## LOC107908705 (monodehydroascorbate reductase (NADH)), Gossypium hirsutum [A0A1U8JRR1]

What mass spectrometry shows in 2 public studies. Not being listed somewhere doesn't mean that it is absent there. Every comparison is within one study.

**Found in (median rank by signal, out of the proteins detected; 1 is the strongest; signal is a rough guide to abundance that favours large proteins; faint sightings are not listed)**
- pollen; no. 120 of 810 (1 study)
- mature pollen; no. 310 of 4400 (1 study)
- pollen, binucleate microspore stage; no. 420 of 4500 (1 study)
- anther; no. 380 of 3100 (1 study)
- pollen, uninucleate microspore stage; no. 670 of 4400 (1 study)
- pollen, tetrad stage; no. 780 of 4400 (1 study)
- leaf; no. 1300 of 3000 (1 study)